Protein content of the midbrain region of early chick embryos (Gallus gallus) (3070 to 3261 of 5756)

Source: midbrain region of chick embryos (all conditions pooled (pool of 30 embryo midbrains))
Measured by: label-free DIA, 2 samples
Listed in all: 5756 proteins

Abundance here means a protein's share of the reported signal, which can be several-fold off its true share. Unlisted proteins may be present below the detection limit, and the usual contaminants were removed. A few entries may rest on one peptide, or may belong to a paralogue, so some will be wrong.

3070. P20740 Ovostatin  37 ppm
3071. MAP2 Microtubule-associated protein [A0A3Q2U4G6]  37 ppm
3072. GEMIN2 Gem-associated protein 2 [Q5ZJH1]  37 ppm
3073. TNRC6C UBA domain-containing protein [A0A1D5P7S9]  37 ppm
3074. NUP85 Nuclear pore complex protein Nup85 [F1NRW5]  37 ppm
3075. PPIL2 RING-type E3 ubiquitin transferase [A0A1D5PWM7]  37 ppm
3076. BAIAP2L1 Uncharacterized protein [E1C7T9]  37 ppm
3077. LIN28B Protein lin-28 homolog B [Q45KJ4]  37 ppm
3078. FANCI Uncharacterized protein [F1P1Z1]  37 ppm
3079. RNF20 E3 ubiquitin-protein ligase BRE1A [Q5ZLS3]  37 ppm
3080. EPHA4 Ephrin type-A receptor 4 [Q07496]  37 ppm
3081. SYAP1 BSD domain-containing protein [F1NI13]  37 ppm
3082. PRCP Uncharacterized protein [A0A1D5PVG8]  37 ppm
3083. FKBP15 Peptidylprolyl isomerase [F1NNV4]  37 ppm
3084. PCYOX1 Prenylcys_lyase domain-containing protein [F1NYT7]  37 ppm
3085. CHP1 Calcineurin B homologous protein 1 [Q5ZM44]  37 ppm
3086. EEF2K Eukaryotic elongation factor 2 kinase [E1C172]  37 ppm
3087. PIK3C2A Phosphatidylinositol-4-phosphate 3-kinase [E1C1G0]  37 ppm
3088. XXYLT1 Uncharacterized protein [A0A3Q2TS11]  37 ppm
3089. SNX27 Uncharacterized protein [A0A1D5P934]  37 ppm
3090. IKBKAP Elongator complex protein 1 [F1P5L4]  37 ppm
3091. EEFSEC Tr-type G domain-containing protein [A0A3Q3AKC4]  37 ppm
3092. MRPL35 39S ribosomal protein L35, mitochondrial [F1NNI8]  37 ppm
3093. RAD54L2 Uncharacterized protein [A0A1D5PDU2]  37 ppm
3094. TBCE Tubulin-folding cofactor E [F1NVX8]  37 ppm
3095. SAMD4B PI-PLC Y-box domain-containing protein [A0A1D5P129]  37 ppm
3096. TCF12 Transcription factor 12 [P30985]  37 ppm
3097. VDAC1 Voltage-dependent anion-selective channel protein 1 [E1BYN7]  37 ppm
3098. SEPTIN8 Septin [A0A1D5PIY2]  37 ppm
3099. DNAJC24 Uncharacterized protein [A0A1L1RKG9]  37 ppm
3100. EFHD2 Uncharacterized protein [A0A1D5PD25]  37 ppm
3101. CHTF18 AAA domain-containing protein [A0A1D5NV95]  37 ppm
3102. LIMD1 LIM domain-containing protein 1 [A0A1D5PYB7]  37 ppm
3103. PTPRF Protein-tyrosine-phosphatase [A0A3Q2TZZ7]  37 ppm
3104. A0A1D5PTU4 Mex-3 RNA binding family member B  37 ppm
3105. ERMP1 Peptidase_M28 domain-containing protein [E1C3Q6]  37 ppm
3106. BRMS1L Breast cancer metastasis-suppressor 1-like protein [Q5ZLL9]  37 ppm
3107. DARS2 AA_TRNA_LIGASE_II domain-containing protein [F1NTB0]  37 ppm
3108. SFT2D1 Vesicle transport protein [F1NPE6]  37 ppm
3109. GOLT1B Uncharacterized protein [A0A1D5PNA9]  37 ppm
3110. MYO1E Uncharacterized protein [F1P4D9]  37 ppm
3111. MOGS Uncharacterized protein [A0A3Q2UF74]  37 ppm
3112. CAMSAP2 Uncharacterized protein [A0A1D5NXF0]  37 ppm
3113. HTD2 MaoC-like domain-containing protein [A0A3Q2U6T6]  37 ppm
3114. MRC2 Uncharacterized protein [F1NP60]  37 ppm
3115. DTX2 E3 ubiquitin-protein ligase [A0A3Q2TTJ2]  37 ppm
3116. SLC12A9 Uncharacterized protein [A0A1D5PB75]  37 ppm
3117. IPO4 Uncharacterized protein [A0A1D5P9D4]  37 ppm
3118. HDHD2 STAS domain-containing protein [A0A1D5P856]  37 ppm
3119. GSL Glutamine synthetase [A0A1L1RZG8]  36 ppm
3120. BCKDHB Transket_pyr domain-containing protein [A0A1D5P765]  36 ppm
3121. ANXA2 Annexin A2 [P17785]  36 ppm
3122. ACADSB Uncharacterized protein [A0A1D5P6J0]  36 ppm
3123. STX2 t-SNARE coiled-coil homology domain-containing protein [A0A1D5PY18]  36 ppm
3124. NFYA Nuclear transcription factor Y subunit [A0A3Q3B0Q7]  36 ppm
3125. CDS2 Phosphatidate cytidylyltransferase [A0A3Q2UID3]  36 ppm
3126. CCDC6 Uncharacterized protein [A0A1D5NTR1]  36 ppm
3127. EXO1 Exonuclease 1 [E1C1G7]  36 ppm
3128. HMGA1 High mobility group A1b [Q6W8X3]  36 ppm
3129. UNC119B GMP_PDE_delta domain-containing protein [A0A1L1RK55]  36 ppm
3130. NFAT5 RHD domain-containing protein [A0A1D5NT38]  36 ppm
3131. RRAS Uncharacterized protein [Q5ZIW8]  36 ppm
3132. BCAS3 BCAS3 domain-containing protein [A0A1D5NUY4]  36 ppm
3133. AACS Acetoacetyl-CoA synthetase [Q5ZLG0]  36 ppm
3134. A0A3Q2UCF6 Uncharacterized protein  36 ppm
3135. RAVER2 Uncharacterized protein [A0A1D5P0I3]  36 ppm
3136. FGB Fibrinogen beta chain [Q02020]  36 ppm
3137. MTERF3 Transcription termination factor 3, mitochondrial [Q5ZJC8]  36 ppm
3138. VAMP7 Vesicle-associated membrane protein 7 [Q5ZL74]  36 ppm
3139. SMYD2 [Histone H3]-lysine(4) N-trimethyltransferase [A0A0A0MQ47]  36 ppm
3140. KMT2D [Histone H3]-lysine(4) N-methyltransferase [A0A1D5PFQ4]  36 ppm
3141. RAB3A Ras-related protein Rab-3 [A0A1D5P8P1]  36 ppm
3142. DFNA5 Uncharacterized protein [F1NP12]  36 ppm
3143. A0A3Q2U0H7 Septin  36 ppm
3144. LCLAT1 Lysocardiolipin acyltransferase 1 [Q5F3X0]  36 ppm
3145. XRN1 Uncharacterized protein [E1C8R7]  36 ppm
3146. C9H21orf2 LRRcap domain-containing protein [F1NW25]  36 ppm
3147. HSPB1 Heat shock protein beta-1 [Q00649]  36 ppm
3148. AK6 Adenylate kinase isoenzyme 6 [Q5F4A8]  36 ppm
3149. AHR2 Aryl hydrocarbon receptor [E1C4K6]  36 ppm
3150. GTF2H1 Uncharacterized protein [A0A1D5P8C1]  36 ppm
3151. NCAPD3 Condensin-2 complex subunit D3 [F1NS98]  36 ppm
3152. eif1ad Probable RNA-binding protein EIF1AD [Q6K1L7]  36 ppm
3153. DHTKD1 Oxoglutarate dehydrogenase (succinyl-transferring) [F1NQC6]  36 ppm
3154. A0A3Q2TRZ7 Ig-like domain-containing protein  36 ppm
3155. UBR7 UBR-type domain-containing protein [Q5ZMN4]  36 ppm
3156. CKAP2 Uncharacterized protein [F1P5B9]  36 ppm
3157. DYNLT1 Uncharacterized protein [A0A3Q2U8X6]  36 ppm
3158. RAD51A DNA repair protein RAD51 homolog 1 [P37383]  36 ppm
3159. LOC101749531 Uncharacterized protein [A0A3Q3A7F1]  36 ppm
3160. PDZD11 PDZ domain-containing protein 11 [Q5ZIK2]  36 ppm
3161. ABCB8 Uncharacterized protein [A0A1D5P356]  35 ppm
3162. CUL5 CULLIN_2 domain-containing protein [A0A1D5NYI5]  35 ppm
3163. CLPP Uncharacterized protein [A0A3Q2UBS8]  35 ppm
3164. MAGI1 Uncharacterized protein [A0A3Q2TUA2]  35 ppm
3165. ACSS2 Propionate--CoA ligase [A0A1D5NUN3]  35 ppm
3166. ACAD8 Uncharacterized protein [F1NNW2]  35 ppm
3167. NRAS GTPase NRas [Q5F352]  35 ppm
3168. ANKS1A Uncharacterized protein [E1C898]  35 ppm
3169. MAP7D3 Uncharacterized protein [A0A1D5PCE8]  35 ppm
3170. LOC112530289 DNA-directed RNA polymerase III subunit RPC3 [A0A3Q2U0G3]  35 ppm
3171. GOLM1 Uncharacterized protein [E1C3N9]  35 ppm
3172. SCLY Aminotran_5 domain-containing protein [E1BZJ9]  35 ppm
3173. PSEN1 Presenilin-1 [Q4JIM4]  35 ppm
3174. MARCHF5 E3 ubiquitin-protein ligase MARCHF5 [Q5ZJ41]  35 ppm
3175. RRP36 rRNA biogenesis protein RRP36 [A0A1D5PA06]  35 ppm
3176. CDC42BPB Non-specific serine/threonine protein kinase [A0A3Q2UCZ4]  35 ppm
3177. SPR Sepiapterin reductase [E1C4L3]  35 ppm
3178. UTP23 Uncharacterized protein [A0A1D5PZG8]  35 ppm
3179. RALGPS1 Ras-specific guanine nucleotide-releasing factor RalGPS1 [Q5ZJK0]  35 ppm
3180. IGF1R Tyrosine-protein kinase receptor [A0A1D5PVH7]  35 ppm
3181. YRDC YrdC-like domain-containing protein [A0A3Q3A330]  35 ppm
3182. SNX30 Sorting nexin-30 [F1ND98]  35 ppm
3183. DPH2 2-(3-amino-3-carboxypropyl)histidine synthase subunit 2 [Q5ZKI2]  35 ppm
3184. GNPNAT1 Glucosamine 6-phosphate N-acetyltransferase [E1C0V1]  35 ppm
3185. WDR11 Uncharacterized protein [A0A1D5NU19]  35 ppm
3186. FDFT1 Squalene synthase [F1NFJ9]  35 ppm
3187. CIAO1 Probable cytosolic iron-sulfur protein assembly protein CIAO1 [A0A1D5PN77]  35 ppm
3188. MAN2B2 Alpha-mannosidase [F1NQF6]  35 ppm
3189. ASAP2 Uncharacterized protein [A0A1D5P5F3]  35 ppm
3190. CZH18ORF25 RNF111_N domain-containing protein [A0A1D5PA71]  35 ppm
3191. PXN Paxillin [P49024]  35 ppm
3192. YIPF5 Uncharacterized protein [E1C6B9]  35 ppm
3193. HLCS BPL/LPL catalytic domain-containing protein [E1C4U9]  35 ppm
3194. AMFR Uncharacterized protein [F1NBB7]  35 ppm
3195. MRPL28 39S ribosomal protein L28, mitochondrial [F6UK13]  35 ppm
3196. Kifbp KIF-binding protein [Q5ZIL9]  35 ppm
3197. EIF2AK4 Non-specific serine/threonine protein kinase [A0A3Q2U1J0]  35 ppm
3198. REQ Zinc finger protein ubi-d4 [P58268]  35 ppm
3199. MRPL16 39S ribosomal protein L16, mitochondrial [A0A1D5PX13]  35 ppm
3200. KNOP1 SMAP domain-containing protein [E1C847]  35 ppm
3201. SLC2A1 Solute carrier family 2, facilitated glucose transporter member 1 [P46896]  35 ppm
3202. SLC39A6 Uncharacterized protein [A0A3Q2U1P1]  35 ppm
3203. NIT2 CN hydrolase domain-containing protein [A0A1D5P6M8]  35 ppm
3204. COG7 Component of oligomeric Golgi complex 7 [E1BZM5]  35 ppm
3205. TUBGCP3 Gamma-tubulin complex component [F1P2S9]  35 ppm
3206. KIN Uncharacterized protein [A0A1D5PN58]  35 ppm
3207. PC Lipoyl-binding domain-containing protein [A0A3Q2U983]  35 ppm
3208. FAM129A Uncharacterized protein [F1NG00]  35 ppm
3209. KCMF1 E3 ubiquitin-protein ligase KCMF1 [F1NKH2]  35 ppm
3210. SCAF11 RING-type domain-containing protein [A0A1D5PYN0]  35 ppm
3211. A0A3Q2TS99 Uncharacterized protein  35 ppm
3212. TXNRD1 Thioredoxin-disulfide reductase [A0A1D5P6P3]  35 ppm
3213. CNOT4 Uncharacterized protein [A0A3Q2TW86]  34 ppm
3214. SMG8 Protein SMG8 [A0A1D5PH20]  34 ppm
3215. SUFU Suppressor of fused homolog [Q8QG94]  34 ppm
3216. TBP TATA-box-binding protein [O13270]  34 ppm
3217. PCYOX1L Prenylcys_lyase domain-containing protein [A0A1D5P2H8]  34 ppm
3218. REPS1 Uncharacterized protein [A0A1D5NX04]  34 ppm
3219. MON2 Protein MON2 homolog [A0A1D5P2W5]  34 ppm
3220. NDUFV3 Complex I-9kD [A0A1D5PFP1]  34 ppm
3221. EXOC8 Exocyst complex component 8 [Q5ZJ43]  34 ppm
3222. LOC772071 ENTH domain-containing protein [A0A1D5P5X7]  34 ppm
3223. INTS4 Uncharacterized protein [E1C2J7]  34 ppm
3224. PCDH1 Uncharacterized protein [F6V7J1]  34 ppm
3225. MAK16 Protein MAK16 homolog [E1BX01]  34 ppm
3226. MFSD1 Lysosomal dipeptide transporter MFSD1 [Q5ZIT9]  34 ppm
3227. MASTL Serine/threonine-protein kinase greatwall [E1C2I2]  34 ppm
3228. ZFYVE16 Zinc finger FYVE domain-containing protein [E1C1H1]  34 ppm
3229. A0A1D5NUA6 RNA binding motif protein 34  34 ppm
3230. FAM49A DUF1394 domain-containing protein [A0A1D5PP47]  34 ppm
3231. A0A3Q2U5N3 Uncharacterized protein  34 ppm
3232. HAPLN3 Uncharacterized protein [E1BUN0]  34 ppm
3233. ATP6V1D V-type proton ATPase subunit D [A0A1L1S0D5]  34 ppm
3234. HACL1 Uncharacterized protein [F1NYG7]  34 ppm
3235. SFXN5 Uncharacterized protein [A0A1L1S0Q1]  34 ppm
3236. PIGK GPI-anchor transamidase [F1NI41]  34 ppm
3237. NDRG1 Uncharacterized protein [A0A3Q3A8D7]  34 ppm
3238. CNOT10 CCR4-NOT transcription complex subunit 10 [Q5ZIW2]  34 ppm
3239. KIAA1468 LisH domain-containing protein [F1NQF9]  34 ppm
3240. FNTB Protein farnesyltransferase subunit beta [A0A1L1RSD4]  34 ppm
3241. COL1A2 Collagen alpha-2(I) chain [P02467]  34 ppm
3242. BIRC6 UBC core domain-containing protein [F1NLF6]  34 ppm
3243. RTF2 Replication termination factor 2 [Q5ZJN1]  34 ppm
3244. SRC Proto-oncogene tyrosine-protein kinase Src [P00523]  34 ppm
3245. C5H14orf1 Ergosterol biosynthesis 28 homolog [A0A1D5PJH0]  34 ppm
3246. LRRN4 Fibronectin type-III domain-containing protein [F1NPG4]  34 ppm
3247. LLGL2 LLGL domain-containing protein [E1C296]  34 ppm
3248. MED22 Mediator of RNA polymerase II transcription subunit 22 [Q800L3]  34 ppm
3249. TSPAN13 Uncharacterized protein [A0A1D5P7Y2]  34 ppm
3250. A0A1D5P670 Pol_alpha_B_N domain-containing protein  34 ppm
3251. KIDINS220 KAP NTPase domain-containing protein [E1BYB2]  34 ppm
3252. PRODH Proline dehydrogenase [F1NRZ9]  34 ppm
3253. LOC107050835 Uncharacterized protein [A0A3Q2U685]  34 ppm
3254. SCRN3 Uncharacterized protein [A0A1D5NU37]  34 ppm
3255. CCNB2 G2/mitotic-specific cyclin-B2 [P29332]  34 ppm
3256. FBXO22 FIST_C domain-containing protein [Q5ZLD9]  34 ppm
3257. HTT Uncharacterized protein [A0A3Q2UCZ2]  34 ppm
3258. GLRX2 Glutaredoxin domain-containing protein [A0A1D5PQG7]  34 ppm
3259. TEX10 Testis-expressed protein 10 homolog [F1NH28]  34 ppm
3260. TOE1 C3H1-type domain-containing protein [F1N9P8]  34 ppm
3261. AHNAK2 PDZ domain-containing protein [A0A3Q2TW12]  34 ppm